Glycine max LOC100808737, DUF538 family protein

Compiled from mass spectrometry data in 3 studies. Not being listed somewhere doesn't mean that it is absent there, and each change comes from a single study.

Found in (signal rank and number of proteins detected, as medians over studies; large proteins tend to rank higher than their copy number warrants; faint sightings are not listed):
* seed | no. 1400 of 3500 (1 study)
* radicle | no. 1600 of 3100 (1 study)
* alternative protein food | no. 1900 of 4300 (1 study)